## DOPEY1 protein (DOPEY1), Homo sapiens

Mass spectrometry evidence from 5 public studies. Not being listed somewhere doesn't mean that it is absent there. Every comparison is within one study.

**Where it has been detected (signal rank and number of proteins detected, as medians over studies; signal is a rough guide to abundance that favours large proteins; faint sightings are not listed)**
prefrontal cortex — #5400 of 8500 (1 study)
kidney tubular epithelial cells — #5900 of 9200 (1 study)

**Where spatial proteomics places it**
cytosol — NCI-H1975 cells, NCI-H2009 cells, NCI-H727 cells

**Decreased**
human Ff-I01 iPSCs differentiated into hepatocyte-like cells in 2D culture; day 7 of differentiation vs day 0 iPSCs: 2× (n=3)
pancreatic cells differentiated in vitro from human embryonic stem cell line HUES8; day 59 duct-like organoids vs day 13 pancreatic progenitors: 1.4× (n=3)